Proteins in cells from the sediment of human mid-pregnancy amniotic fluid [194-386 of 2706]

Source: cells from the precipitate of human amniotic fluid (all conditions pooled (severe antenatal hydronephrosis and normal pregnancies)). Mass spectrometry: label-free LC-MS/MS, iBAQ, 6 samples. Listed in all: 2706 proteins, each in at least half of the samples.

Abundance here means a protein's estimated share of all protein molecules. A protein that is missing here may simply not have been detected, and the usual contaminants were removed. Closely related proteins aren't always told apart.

  HSD17B10 [Q99714]; 0.096%
  RPS6 [P62753]; 0.096%
  RPL13 [P26373]; 0.095%
  SH3BGRL3 [Q9H299]; 0.095%
  NCEH1 [Q6PIU2]; 0.095%
  CLIC1 [O00299]; 0.094%
  GNG5 [P63218]; 0.094%
  TAGLN [Q01995]; 0.094%
  TPM4 [P67936]; 0.093%
  TPM1 [P09493]; 0.093%
  PDIA4 [P13667]; 0.093%
  COX5B [P10606]; 0.092%
  COX5A [P20674]; 0.092%
  UQCRC2 [P22695]; 0.092%
  RPS24 [P62847]; 0.092%
  VCP [P55072]; 0.092%
  COMT [P21964]; 0.092%
  SLC2A1 [P11166]; 0.091%
  DBN1 [Q16643]; 0.09%
  RAB2A/RAB2B [P61019]; 0.09%
  HSP90AA1 [P07900]; 0.089%
  SOD2 [P04179]; 0.089%
  RPL6 [Q02878]; 0.088%
  TALDO1 [P37837]; 0.088%
  GOT2 [P00505]; 0.088%
  CS [O75390]; 0.088%
  HADHA [P40939]; 0.087%
  H2AZ2/H2AZ1 [Q71UI9]; 0.087%
  PTMA [P06454]; 0.086%
  SNRPE [P62304]; 0.086%
  ARF6 [P62330]; 0.086%
  SEC61B [P60468]; 0.086%
  BASP1 [P80723]; 0.086%
  RPL18A [Q02543]; 0.085%
  CYB5R3 [P00387]; 0.085%
  RPL11 [P62913]; 0.085%
  ARF1/ARF3 [P84077]; 0.085%
  CLTC [Q00610]; 0.084%
  RTN4 [Q9NQC3]; 0.084%
  SURF4 [O15260]; 0.084%
  SPCS1 [Q9Y6A9]; 0.084%
  ALDH1B1 [P30837]; 0.084%
  CTSD [P07339]; 0.083%
  ILF2 [Q12905]; 0.083%
  RPL8 [P62917]; 0.083%
  ACTN1 [P12814]; 0.082%
  VAMP3/VAMP2 [Q15836]; 0.082%
  ATP5PO [P48047]; 0.082%
  RPL10A [P62906]; 0.081%
  RPL23 [P62829]; 0.081%
  BSG [P35613]; 0.081%
  IVL [P07476]; 0.08%
  SNRPD2 [P62316]; 0.08%
  RPL5 [P46777]; 0.08%
  TMED10 [P49755]; 0.079%
  RPS21 [P63220]; 0.079%
  RPS26/RPS26P11 [P62854]; 0.078%
  VDAC3 [Q9Y277]; 0.077%
  RPS25 [P62851]; 0.077%
  GPRC5A [Q8NFJ5]; 0.076%
  WDR1 [O75083]; 0.076%
  RPS7 [P62081]; 0.076%
  ARL6IP5 [O75915]; 0.076%
  RPL38 [P63173]; 0.076%
  ATP5PB [P24539]; 0.076%
  DSP [P15924]; 0.076%
  RPS13 [P62277]; 0.075%
  SLC25A5 [P05141]; 0.074%
  YWHAB [P31946]; 0.074%
  RPL14 [P50914]; 0.074%
  APOA1 [P02647]; 0.073%
  LMAN1 [P49257]; 0.073%
  SHMT2 [P34897]; 0.073%
  RPS9 [P46781]; 0.073%
  ACADVL [P49748]; 0.072%
  GANAB [Q14697]; 0.072%
  CTSB [P07858]; 0.072%
  RAB10 [P61026]; 0.072%
  NDUFA4 [O00483]; 0.071%
  TMED2 [Q15363]; 0.071%
  SEC22B [O75396]; 0.071%
  SSBP1 [Q04837]; 0.071%
  ANXA6 [P08133]; 0.071%
  CD44 [P16070]; 0.07%
  RPS19 [P39019]; 0.07%
  LGALS3 [P17931]; 0.07%
  GLUL [P15104]; 0.069%
  MYOF [Q9NZM1]; 0.069%
  KHDRBS1 [Q07666]; 0.069%
  GLUD1/GLUD2 [P00367]; 0.069%
  ACTR2 [P61160]; 0.069%
  MACROH2A1 [O75367]; 0.068%
  GNG12 [Q9UBI6]; 0.068%
  RPL34 [P49207]; 0.067%
  SOD1 [P00441]; 0.067%
  RPS2 [P15880]; 0.067%
  SEC61A1/SEC61A2 [P61619]; 0.067%
  BCAP31 [P51572]; 0.067%
  ITGAV [P06756]; 0.067%
  EIF6 [P56537]; 0.067%
  HMGA2 [P52926]; 0.066%
  PTBP1 [P26599]; 0.065%
  MGST1 [P10620]; 0.065%
  AHNAK [Q09666]; 0.065%
  TMED7 [Q9Y3B3]; 0.065%
  VAT1 [Q99536]; 0.064%
  EEF1D [P29692]; 0.064%
  MYL12A/MYL12B [P19105]; 0.063%
  ITGA3 [P26006]; 0.063%
  TOMM40 [O96008]; 0.063%
  CYCS [P99999]; 0.062%
  S100A2 [P29034]; 0.062%
  RPL13A [P40429]; 0.062%
  RPL17 [P18621]; 0.062%
  UQCRC1 [P31930]; 0.061%
  SNRPN/SNRPB [P63162]; 0.061%
  RPL3 [P39023]; 0.061%
  TKT [P29401]; 0.061%
  CLTA [P09496]; 0.06%
  YWHAG [P61981]; 0.06%
  GNAI2 [P04899]; 0.06%
  NCL [P19338]; 0.06%
  RCN1 [Q15293]; 0.059%
  ILF3 [Q12906]; 0.059%
  CAP1 [Q01518]; 0.059%
  IMMT [Q16891]; 0.058%
  ESYT1 [Q9BSJ8]; 0.058%
  LMNB2 [Q03252]; 0.058%
  HBA1 [P69905]; 0.058%
  MATR3 [P43243]; 0.057%
  CALD1 [Q05682]; 0.057%
  TOMM22 [Q9NS69]; 0.057%
  HNRNPA0 [Q13151]; 0.057%
  TMED9 [Q9BVK6]; 0.057%
  SPTAN1 [Q13813]; 0.056%
  DLD [P09622]; 0.056%
  UQCRH [P07919]; 0.056%
  SNU13 [P55769]; 0.056%
  DPM3 [Q9P2X0]; 0.056%
  PON2 [Q15165]; 0.056%
  SQOR [Q9Y6N5]; 0.056%
  RPS11 [P62280]; 0.056%
  SUCLG1 [P53597]; 0.055%
  CSRP1 [P21291]; 0.055%
  RPS23 [P62266]; 0.055%
  SF3B5 [Q9BWJ5]; 0.055%
  ETFA [P13804]; 0.055%
  TIMM13 [Q9Y5L4]; 0.055%
  RPL21 [P46778]; 0.055%
  ATP6AP1 [Q15904]; 0.055%
  RPL35A [P18077]; 0.055%
  PCBP1 [Q15365]; 0.054%
  RPS4X [P62701]; 0.054%
  CYB5B [O43169]; 0.054%
  CNN3 [Q15417]; 0.054%
  CAPZA1 [P52907]; 0.054%
  EEF1G [P26641]; 0.053%
  LRPPRC [P42704]; 0.053%
  TXNDC5 [Q8NBS9]; 0.053%
  CYB5A [P00167]; 0.053%
  PRDX2 [P32119]; 0.053%
  ETFB [P38117]; 0.053%
  RPS18 [P62269]; 0.052%
  ANXA4 [P09525]; 0.052%
  ARF4 [P18085]; 0.052%
  RAB5C [P51148]; 0.052%
  CORO1C [Q9ULV4]; 0.052%
  SERPINB5 [P36952]; 0.052%
  SRP9 [P49458]; 0.052%
  PGD [P52209]; 0.051%
  SSR1 [P43307]; 0.051%
  COTL1 [Q14019]; 0.051%
  SRSF2 [Q01130]; 0.051%
  LAMP1 [P11279]; 0.051%
  ACAA2 [P42765]; 0.051%
  PSMA5 [P28066]; 0.05%
  SSR4 [P51571]; 0.05%
  NDUFA5 [Q16718]; 0.05%
  PLG [P00747]; 0.05%
  ARPC2 [O15144]; 0.05%
  ARHGDIA [P52565]; 0.05%
  HM13 [Q8TCT9]; 0.05%
  KDELR1/KDELR2 [P24390]; 0.05%
  ATP5MG [O75964]; 0.05%
  FLNB [O75369]; 0.049%
  PEBP1 [P30086]; 0.049%
  PRPF19 [Q9UMS4]; 0.049%
  HADHB [P55084]; 0.049%
  SPTBN1 [Q01082]; 0.048%
  ERP29 [P30040]; 0.048%
  CD99 [P14209]; 0.048%
  DDX5 [P17844]; 0.048%
  DHX9 [Q08211]; 0.047%